HSPA1L, Heat shock 70 kDa protein 1-like in Homo sapiens (entries 1 to 155 of 311)

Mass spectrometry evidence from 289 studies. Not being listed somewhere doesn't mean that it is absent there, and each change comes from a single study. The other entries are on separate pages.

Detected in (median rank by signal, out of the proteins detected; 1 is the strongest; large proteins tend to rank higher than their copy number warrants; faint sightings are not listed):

* SEM cells — no. 15 of 8100 (1 study)
* QBI-293 cells — no. 14 of 7000 (1 study)
* prostate cancer organoids — no. 39 of 7100 (1 study)
* OVSAHO cells — no. 34 of 5000 (1 study)
* skin tumor — no. 39 of 3500 (2 studies, 19 to 59)
* intestinal organoid monolayers (Homo sapiens with microbial community) — no. 57 of 6300 (1 study)
* intestinal organoid monolayers — no. 66 of 6300 (1 study)
* articular chondrocytes — no. 71 of 7200 (1 study)
* temporal lobe — no. 62 of 3800 (1 study)
* placenta — no. 52 of 2500 (1 study)
* NCI-H292 cells — no. 86 of 6000 (1 study)
* occipital cortex — no. 76 of 3800 (1 study)
* DU145 cells — no. 96 of 6000 (1 study)
* CaOV3 cells — no. 91 of 5000 (1 study)
* endometrium — no. 86 of 4000 (1 study)
* choroid plexus organoids — no. 110 of 6300 (1 study)
* anus — no. 72 of 2600 (1 study)
* parietal cortex — no. 88 of 3700 (1 study)
* medulla oblongata — no. 79 of 2900 (1 study)
* BJ fibroblasts — no. 73 of 2500 (1 study)
* Mast97 cells — no. 140 of 8700 (1 study)
* decidua — no. 66 of 1900 (1 study)
* MAST109 cells — no. 140 of 8700 (1 study)
* MelJuSo cells — no. 140 of 6700 (1 study)
* KCNR cells — no. 160 of 8700 (1 study)
* HCT-15 cells — no. 130 of 5400 (1 study)
* NIH:OVCAR-3 cells — no. 130 of 4900 (1 study)
* melanoma cells — no. 150 of 6100 (2 studies, 150 to 160)
* NCI-H2030 cells — no. 160 of 6200 (1 study)
* MEG-01 cells — no. 180 of 7400 (1 study)
* SiHa cells — no. 81 of 1400 (1 study)
* myocardium — no. 170 of 6000 (1 study)
* brainstem — no. 140 of 4000 (1 study)
* sperm — no. 110 of 2600 (9 studies, middle half 84 to 120)
* seminal vesicle — no. 110 of 1800 (1 study)
* olfactory mucosa — no. 150 of 3300 (1 study)
* tonsil — no. 120 of 2200 (1 study)
* A375R cells — no. 200 of 5600 (1 study)
* C-33 A cells — no. 100 of 1400 (1 study)
* high-grade glioma — no. 180 of 4600 (1 study)
* HCC827 cells — no. 180 of 4500 (2 studies, 180 to 190)
* left ventricle — no. 220 of 6200 (3 studies, 160 to 300)
* Merkel cell carcinoma xenograft tumor (Homo sapiens with Mus musculus) — no. 290 of 11000 (1 study)
* head and neck squamous cell carcinoma tumor — no. 280 of 9200 (1 study)
* thyroid — no. 140 of 2200 (1 study)
* iPSC-derived endothelial cells — no. 240 of 6700 (1 study)
* patient-derived tumoroids — no. 240 of 6600 (1 study)
* temporal cortex — no. 190 of 4300 (1 study)
* trigeminal ganglion — no. 150 of 2300 (1 study)
* endothelial cells — no. 100 of 1000 (1 study)
* brain organoids (Homo sapiens with Oropouche virus) — no. 240 of 5200 (1 study)
* appendix — no. 150 of 2000 (1 study)
* blood outgrowth endothelial cells — no. 320 of 8300 (1 study)
* LS174T cells — no. 280 of 6000 (1 study)
* MCF7-TR cells — no. 130 of 1300 (1 study)
* liver endothelial cells — no. 340 of 8400 (1 study)
* lung endothelial cells — no. 340 of 8500 (1 study)
* blood neutrophils — no. 250 of 4300 (3 studies, 50 to 280)
* cardiac endothelial cells — no. 360 of 8400 (1 study)
* kidney endothelial cells — no. 360 of 8500 (1 study)
* KURAMOCHI cells — no. 300 of 5100 (1 study)
* AGS cells — no. 310 of 5300 (3 studies, 270 to 2600)
* aortic endothelial cells — no. 410 of 8600 (1 study)
* K562 cells — no. 370 of 6900 (11 studies, middle half 60 to 3100)
* meninges — no. 250 of 3100 (1 study)
* HUVEC — no. 420 of 8500 (3 studies, 140 to 1600)
* brain endothelial cells — no. 430 of 8500 (1 study)
* rectal cancer — no. 290 of 4000 (1 study)
* IMR-90 cells — no. 430 of 8500 (1 study)
* ES-2 cells — no. 330 of 4800 (1 study)
* infected red blood cells (Plasmodium falciparum with Homo sapiens) — no. 220 of 1900 (1 study)
* carotid artery — no. 250 of 2200 (1 study)
* dermal fibroblasts — no. 410 of 5800 (4 studies, 170 to 2600)
* SK-MEL-2 cells — no. 450 of 6600 (1 study)
* medulloblastoma — no. 470 of 7200 (1 study)
* endothelial colony forming cells — no. 510 of 8300 (1 study)
* bone marrow plasma cells — no. 350 of 3900 (1 study)
* vertebra — no. 420 of 5700 (1 study)
* SW1463 cells — no. 590 of 8600 (1 study)
* VL-17A cells — no. 520 of 6100 (1 study)
* skull — no. 580 of 5100 (1 study)
* HD-MB03 cells — no. 550 of 4300 (2 studies, 57 to 1000)
* IGROV1 cells — no. 640 of 5200 (1 study)
* ovary — no. 580 of 3600 (2 studies, 94 to 1100)
* urinary bladder — no. 550 of 3100 (2 studies, 70 to 1000)
* white matter — no. 380 of 1400 (3 studies, 330 to 540)
* semen — no. 370 of 1300 (2 studies, 260 to 480)
* pheochromocytoma cells — no. 640 of 3600 (1 study)
* blood — no. 630 of 3400 (1 study)
* prefrontal cortex — no. 400 of 1300 (1 study)
* hair shaft — no. 240 of 440 (1 study)
* blastocyst — no. 880 of 5800 (1 study)
* entorhinal cortex — no. 820 of 4800 (1 study)
* MO3.13 cells — no. 470 of 1400 (2 studies, 370 to 570)
* neuroepithelial stem cells — no. 700 of 3200 (1 study)
* pancreatic cancer cells — no. 1100 of 7000 (2 studies, 95 to 2100)
* pelvis — no. 960 of 5400 (1 study)
* OCI cells — no. 730 of 2900 (1 study)
* saliva — no. 420 of 790 (3 studies, 260 to 610)
* umbilical vein endothelial cells — no. 1200 of 5900 (2 studies, 510 to 1800)
* cerebral cortex — no. 1200 of 6100 (2 studies, 160 to 2200)
* PANC-1 cells — no. 1400 of 7800 (3 studies, 100 to 4500)
* motor cortex — no. 870 of 3000 (1 study)
* MIA PaCa-2 cells — no. 1200 of 6000 (4 studies, 160 to 2400)
* HEK293T cells — no. 1300 of 6400 (15 studies, middle half 68 to 2900)
* pelvis bone marrow — no. 1300 of 5500 (1 study)
* HEK293T cells (Homo sapiens with Severe acute respiratory syndrome coronavirus 2) — no. 1300 of 5200 (1 study)
* skull bone marrow — no. 1200 of 4300 (1 study)
* prostate — no. 890 of 2500 (2 studies, 28 to 1700)
* T cells — no. 1200 of 4200 (2 studies, 360 to 1900)
* thoracic aorta — no. 1500 of 6800 (1 study)
* JHOC-5 cells — no. 1500 of 6900 (2 studies, 150 to 2800)
* HEK293 cells — no. 1500 of 6700 (20 studies, middle half 130 to 2900)
* keratinocytes — no. 1300 of 4400 (2 studies, 160 to 2400)
* SUM159PT cells — no. 1700 of 6800 (2 studies, 120 to 3300)
* hCMEC/D3 cells — no. 1200 of 3200 (1 study)
* testis — no. 1600 of 5700 (1 study)
* adrenal gland — no. 1500 of 4900 (2 studies, 56 to 3000)
* HepG2 cells — no. 1800 of 6700 (9 studies, middle half 460 to 3700)
* iPSC-derived astrocytes — no. 1900 of 6900 (2 studies, 530 to 3200)
* Ramos cells — no. 1700 of 5500 (2 studies, 1400 to 2000)
* HMy2.C1R cells — no. 2100 of 7700 (1 study)
* SH-SY5Y cells — no. 2200 of 8400 (7 studies, 140 to 6000)
* meibomian gland carcinoma cells — no. 1500 of 3800 (1 study)
* frontal cortex — no. 1600 of 4100 (3 studies, 60 to 2200)
* BT-474 cells — no. 2000 of 6100 (3 studies, 380 to 4000)
* substantia nigra — no. 1900 of 5000 (2 studies, 1100 to 2700)
* microglia — no. 2400 of 7200 (1 study)
* HaCaT cells — no. 2600 of 8400 (3 studies, 660 to 5600)
* ACH-3P cells — no. 1500 of 2600 (1 study)
* HUVEC-CS cells — no. 2300 of 5900 (1 study)
* BT-549 cells — no. 2000 of 4800 (1 study)
* U937 cells — no. 2100 of 5100 (2 studies, 55 to 4100)
* NCI-H1650 cells — no. 1700 of 3300 (1 study)
* esophagus — no. 1700 of 3400 (1 study)
* Huh7 cells (Homo sapiens with SARS coronavirus) — no. 2400 of 6500 (1 study)
* iPSC-derived neurons — no. 2600 of 7500 (2 studies, 2200 to 3100)
* mammary epithelial and breast cancer cell lines — no. 2000 of 4300 (1 study)
* LPS141 cells — no. 2500 of 6600 (1 study)
* Caco-2 cells — no. 2700 of 7100 (2 studies, 840 to 4500)
* oral squamous cell carcinoma — no. 2200 of 4600 (1 study)
* Huh7 cells — no. 2800 of 7600 (7 studies, 94 to 7500)
* urothelial cells (Homo sapiens with BK polyomavirus) — no. 2800 of 7500 (1 study)
* T24 cells — no. 1800 of 3000 (1 study)
* urothelial cells — no. 2900 of 7500 (1 study)
* renal proximal tubular epithelial cells — no. 2900 of 7500 (1 study)
* renal proximal tubular epithelial cells (Homo sapiens with BK polyomavirus) — no. 3000 of 7500 (1 study)
* RKO cells — no. 2500 of 5100 (2 studies, 750 to 4200)
* differentiated neurons — no. 2000 of 3200 (1 study)
* kidney — no. 2100 of 3600 (2 studies, 290 to 3900)
* heart left ventricle — no. 2700 of 5600 (2 studies, 150 to 5200)
* Huh1 cells — no. 2800 of 5900 (2 studies, 170 to 5400)
* stem cell-derived cardiomyocyte aggregates — no. 2300 of 4000 (1 study)
* CA1 region of hippocampus — no. 2700 of 5300 (1 study)
* vertebra bone marrow — no. 2700 of 5400 (1 study)